# Homo sapiens TCAF2 TRPM8 channel-associated factor 2

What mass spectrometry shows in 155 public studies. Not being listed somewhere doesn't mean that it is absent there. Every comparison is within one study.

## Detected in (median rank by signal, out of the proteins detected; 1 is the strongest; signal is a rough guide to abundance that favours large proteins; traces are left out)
- prostate tumor orthograft (Homo sapiens with Mus musculus): rank 90 of 3100 (1 study)
- epithelial cells: rank 180 of 2900 (1 study)
- PEO1 cells: rank 900 of 6300 (1 study)
- activated CD4+ T cells: rank 1100 of 3400 (1 study)
- CD8+ CAR-T cells: rank 1500 of 6400 (1 study)
- pancreatic islets: rank 1600 of 6900 (1 study)
- blood outgrowth endothelial cells: rank 1800 of 8300 (1 study)
- placenta barrier model: rank 1700 of 7000 (1 study)
- endothelial cells: rank 1400 of 4300 (1 study)
- CD4+ T cells: rank 1600 of 5200 (4 studies, 1100 to 2300)
- lung endothelial cells: rank 2100 of 8500 (1 study)
- kidney endothelial cells: rank 2100 of 8500 (1 study)
- organotypic epidermis: rank 1900 of 6700 (1 study)
- brain endothelial cells: rank 2200 of 8500 (1 study)
- H441 cells: rank 2200 of 7700 (2 studies, 1900 to 2400)
- aortic endothelial cells: rank 2300 of 8600 (1 study)
- skin organoid epidermis: rank 2100 of 7100 (1 study)
- LP-1 cells: rank 2300 of 8100 (1 study)
- articular chondrocytes: rank 2200 of 7200 (1 study)
- liver endothelial cells: rank 2400 of 8400 (1 study)
- cardiac endothelial cells: rank 2500 of 8400 (1 study)
- CD8+ T cells: rank 1400 of 2900 (1 study)
- JJN-3 cells: rank 2500 of 8400 (1 study)
- skeletal muscle fibers: rank 1600 of 3200 (1 study)
- induced regulatory T cells: rank 1600 of 3500 (1 study)
- MO3.13 cells: rank 1600 of 3100 (1 study)
- internal thoracic artery endothelial cells: rank 1500 of 3000 (1 study)
- EA.hy926 cells: rank 2500 of 7900 (2 studies, 1500 to 3500)
- CD8+ T cell clones: rank 1600 of 2800 (1 study)
- endothelial colony forming cells: rank 2700 of 8300 (1 study)
- memory T cells: rank 2200 of 5500 (1 study)
- naive T cells: rank 2200 of 5400 (1 study)
- CD4+ CAR-T cells: rank 2200 of 5100 (1 study)
- PC-3 cells: rank 2600 of 7500 (3 studies, 2600 to 2800)
- lymphoma cell lines: rank 3000 of 9100 (1 study)
- prostate cancer organoids: rank 2700 of 7100 (1 study)
- lung microvascular endothelial cells: rank 2200 of 4600 (1 study)
- HUVEC: rank 2800 of 7500 (4 studies, 2100 to 5500)
- dermal lymphatic endothelial cells: rank 2300 of 4600 (1 study)
- U-87 MG cells: rank 2500 of 5400 (2 studies, 1300 to 3800)
- stratum corneum: rank 2100 of 3500 (1 study)
- tumor pericytes: rank 2600 of 5600 (1 study)
- esophagus: rank 2700 of 5900 (2 studies, 2100 to 3300)
- T cells: rank 2400 of 4400 (5 studies, 1600 to 2800)
- SK-N-SH cells (Homo sapiens with Severe acute respiratory syndrome coronavirus 2): rank 2400 of 4600 (1 study)
- mammary xenograft tumor (Homo sapiens with Mus musculus): rank 3300 of 8100 (1 study)
- OV231 cells: rank 3100 of 7200 (1 study)
- liver spheroids: rank 2900 of 5900 (1 study)
- A375 cells: rank 3000 of 6200 (7 studies, 2200 to 5300)
- liver sinusoidal endothelial cells: rank 3200 of 6800 (1 study)
- brain microvascular endothelial cells: rank 2800 of 5300 (3 studies, 2300 to 3300)
- cartilage chondrocytes: rank 2100 of 3100 (1 study)
- BT-474 cells: rank 2900 of 5800 (2 studies, 2300 to 3600)
- dermal microvascular endothelial cells: rank 3100 of 6500 (1 study)
- epidermis of skin equivalent: rank 2300 of 3700 (1 study)
- MCF10A cells: rank 3400 of 7300 (2 studies, 2400 to 4400)
- proximal tubular epithelial cells: rank 3200 of 6400 (1 study)
- CD4+CCR6+ T cells: rank 2800 of 5000 (1 study)
- pleura: rank 3000 of 5500 (1 study)
- OVCAR-3 cells: rank 3500 of 7300 (1 study)
- sperm: rank 3400 of 6800 (2 studies, 3300 to 3600)
- umbilical vein endothelial cells: rank 3300 of 6200 (2 studies, 2900 to 3700)
- cholangiocytes: rank 3700 of 7500 (1 study)
- urothelial tumoroids: rank 2600 of 3800 (1 study)
- RC-K8 cells: rank 3800 of 7800 (1 study)
- MM.1S cells: rank 3600 of 6900 (4 studies, 2400 to 3700)
- bronchial epithelial cells: rank 3200 of 5500 (1 study)
- coronary artery endothelial cells: rank 3000 of 4800 (2 studies, 2800 to 3300)
- Panc-1 cells: rank 3600 of 6900 (2 studies, 2300 to 5000)
- bronchial epithelial cells (Homo sapiens with Severe acute respiratory syndrome-related coronavirus): rank 3300 of 5400 (1 study)
- ARPE-19 cells: rank 4000 of 8300 (1 study)
- skin: rank 3100 of 4700 (3 studies, 1900 to 3200)
- OPM-2 cells: rank 4100 of 8100 (1 study)
- K562 cells: rank 4100 of 7900 (6 studies, 1700 to 4900)
- breast tumor: rank 3800 of 6700 (1 study)
- 1BR3-hTERT cells: rank 4000 of 7400 (1 study)
- bronchial epithelial cells (Homo sapiens with Severe acute respiratory syndrome coronavirus 2): rank 3400 of 5400 (1 study)
- SUM159PT cells: rank 3800 of 6400 (3 studies, 1800 to 4400)
- NCI-H929 cells: rank 4400 of 8500 (1 study)
- head and neck squamous cell carcinoma tumor: rank 4600 of 9200 (1 study)
- cerebral organoids: rank 3800 of 6100 (1 study)
- granulosa cells: rank 3700 of 5700 (1 study)
- fibroblasts: rank 4100 of 6800 (3 studies, 2900 to 4800)
- OCI-Ly1 cells: rank 4500 of 7900 (1 study)
- NCI-H1568 cells: rank 4300 of 7200 (1 study)
- peripheral blood mononuclear cells: rank 4200 of 6600 (1 study)
- DAOY cells: rank 4300 of 7000 (1 study)
- HT-1080 cells: rank 4700 of 8500 (2 studies, 4200 to 5300)
- kidney tubular epithelial cells: rank 4900 of 9200 (1 study)
- HCT116 cells: rank 5100 of 9000 (1 study)
- N/TERT-1 keratinocytes: rank 4400 of 6900 (1 study)
- H460 cells: rank 4500 of 6500 (1 study)
- fibroblasts (Homo sapiens with Human betaherpesvirus 5): rank 4600 of 6900 (1 study)
- MFM223 and MDA-MB-231 cells: rank 4600 of 6900 (1 study)
- fibroblasts (Homo sapiens with Murine respirovirus): rank 4800 of 7300 (1 study)
- MCF7 and T47D cells: rank 4800 of 7400 (1 study)
- bone marrow mesenchymal stem cells: rank 4800 of 7100 (1 study)
- iPSC-derived endothelial cells: rank 4700 of 6700 (1 study)
- NCI-H1975 cells: rank 5200 of 7900 (1 study)
- MCF-7 cells: rank 5300 of 8200 (2 studies, 4600 to 6000)
- lung: rank 5800 of 8800 (1 study)
- lentoid bodies: rank 5900 of 8700 (1 study)
- iPSC-derived cardiomyocytes: rank 6700 of 11000 (1 study)
- IMR-90 cells: rank 6100 of 8800 (1 study)

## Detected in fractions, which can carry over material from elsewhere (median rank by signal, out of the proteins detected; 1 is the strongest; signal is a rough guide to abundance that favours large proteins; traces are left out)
- RPMI 8226 cells, cell surface: rank 540 of 3400 (1 study)
- N/TERT keratinocytes, cell surface: rank 750 of 2800 (1 study)

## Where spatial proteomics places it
- cytosol (UniProt gives cell membrane): NCI-H2009 cells

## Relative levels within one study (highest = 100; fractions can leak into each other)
- SK-BR-3 cells 100, HCC70 cells 94, MCF7 cells 72, HCC1187 cells 65, down to HCC1569 cells 47
- HCC1419 cells 100, T47D cells 45, BT-20 cells 38, MCF7 cells 32, down to CAL-51 cells 18
- HCC2157 cells 100, MDA-MB-453 cells 81, SUM185PE cells 80, MDA-MB-231 cells 57, down to BT-549 cells 46
- liver sinusoidal endothelial cells 100, hepatic stellate cells 7
- COG-LL-356h cells 100, TALL-104 cells 100, MHH-CALL-2 cells 78, DND-41 cells 64, down to ALL-PO cells 23
- HUVEC 100, iPSC-derived endothelial cells 29

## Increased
- BRAF-inhibitor-resistant human A375R melanoma cells selected with PLX4032 vs human A375 melanoma cells | BRAF-inhibitor-resistant A375R vs parental A375, both DMSO-treated | 1.7× (n=4)
- primary B cells isolated from human peripheral blood and cultured | EBV infection (14 days) vs uninfected | 2.3× (n=3)
- cultured human brain endothelial cells | interferon gamma vs untreated | 2.2× (n=3)
- pan-cytokeratin-positive keratinocytes laser-microdissected from FFPE skin biopsies of people | toxic epidermal necrolysis vs healthy skin | 2× (n=5)
- human hTERT RPE-1 retinal pigment epithelial cells | ionizing radiation-induced senescence vs proliferating cells | 4.3× (n=4)
- human induced pluripotent stem cells 201B7 vs human dermal fibroblasts HDF1388 in culture | iPSC 201B7 vs parental dermal fibroblasts | 2.5× (n=3)
- human iPSC-derived endothelial cells vs human induced pluripotent stem cells | iPSC-derived endothelial cells (day 21) vs undifferentiated iPSCs | quantified only in iEC (n=3)
- human induced pluripotent stem cells differentiated into keratinocytes in culture | day 17 of differentiation vs day 0 | quantified only in Day 17 (n=5)
- human iPSC-derived macrophages (KOLF2 line) differentiated in culture | LPS (24 h) vs unstimulated | 3.1× (n=3)
- human JMSU1 bladder cancer cells | erdafitinib-resistant vs parental | 2.1× (n=3)
- human K029A melanoma cells | chronic BRAF-inhibitor resistant vs parental, both DMSO-treated | 9.6× (n=3)
- human LNCaP cells grown in charcoal-stripped serum medium | 10 nM R1881 vs ethanol vehicle | 4.2× (n=3)
- human MCF10A cells | TGF-β1 (10 days) vs untreated | 1.4× (n=2)
- human MDA-MB-231 breast cancer cells | palbociclib (7 days) vs DMSO, in serum-containing medium | 1.7× (n=2)
- human MDA-MB-231 breast cancer cells | palbociclib (7 days) vs DMSO, serum-free medium for the last 24 h | 1.4× (n=3)
- human MO3.13 oligodendroglial cell line | PMA (96 h) vs untreated | 6.6× (n=3)
- human MO3.13 oligodendroglial cell line | PMA vs untreated | 2.4× (n=3)
- human PC-3 prostate cancer cells | long-term zinc treatment vs untreated | 5.9× (n=3)
- human PC3 prostate cancer cells vs human RWPE-1 benign prostate epithelial cells | PC3 prostate cancer cells vs benign RWPE-1 cells, both in MEM | 4.8× (n=3)
- primary proximal tubular epithelial cells cultured from human kidney | hypoxia (1% O2, 24 h) vs normoxia (20% O2, 24 h) | 1.4× (n=3)
- human SH-SY5Y neuroblastoma cells | differentiation for 10 days vs undifferentiated, wild type | quantified only in WT differentiated 10 (n=3)
- human SU-DHL-6 diffuse large B cell lymphoma cells | DOT1L inhibitor plus EZH2 inhibitor vs DMSO | 1.8× (n=4)
- human SW1222 colorectal cancer cells | hypoxia vs normoxia, both at pH 7.4 | quantified only in hypoxia pH 7.4 (n=3)
- human WI-38 fibroblast cells | aging vs control | 2.7×

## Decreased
- human ASC/TERT1 adipose-derived mesenchymal stem cells carrying an empty vector | osteogenic induction for 14 days vs growth medium (day 0), mock control cells | 1.9× (n=3)
- human ASC/TERT1 adipose-derived mesenchymal stem cells carrying a control shRNA vector | osteogenic induction for 14 days vs growth medium (day 0), control shRNA cells | 2.3× (n=3)
- primary B cells isolated from human peripheral blood and cultured | EBV infection (2 days) vs uninfected | 1.6× (n=3)
- human induced pluripotent stem cells differentiated into keratinocytes in culture | passage 0 vs day 17 of differentiation | 2.8× (n=5)
- human K562 chronic myeloid leukemia cells and their imatinib-resistant derivative ImR | imatinib-resistant ImR vs parental K562, both drug-free | 1.3× (n=4)
- human MM.1S multiple myeloma cells | E14 (1 µM, 18 h) vs DMSO | 1.5× (n=4)
- human PANC-1 pancreatic cancer cells | RMC-7977 (168 h) vs DMSO | 1.9× (n=3)
- laser-microdissected cells from formalin-fixed prostate tissue of a patient with signet ring cell carcinoma | signet ring carcinoma cells vs non-cancerous epithelial cells | 3.3× (n=3)
- orthotopic tumours from human VCaP prostate cancer cells grown in the prostate of male nude mice | castration-resistant VCaP-CR vs hormone-naive VCaP tumours | 2.5× (n=3)
- in vitro stimulated primary human T cells | chronic vs acute stimulation at day 6 | 2× (n=3)
- in vitro stimulated primary human T cells | chronic vs acute stimulation at day 8 | 1.9× (n=3)
- human UM-Chor1 chordoma cells expressing Cas9 | TBXT-inhibiting DARPin D4 vs control DARPin E3_5, both with non-targeting sgRNA | 2.9× (n=3)
- human UM-Chor1 chordoma cells expressing Cas9 | TBXT-inhibiting DARPin D4 vs control DARPin E3_5, both with IGFBP3 knockout | 2.3× (n=3)

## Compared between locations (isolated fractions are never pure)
- Homo sapiens | immortalized HCMEC/D3 cells vs primary HBMVEC | 2.7× lower (n=3)
- Homo sapiens | HUVECs vs iPSCs | quantified only in HUVEC (n=3)
- Homo sapiens | islets vs exocrine tissue, non-pregnant | 5× higher (n=6)

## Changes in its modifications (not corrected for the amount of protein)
- S478 phosphorylation (A6NFQ2): human ML-1 cells | 10% serum (10 min) vs untreated | 18× higher (n=4)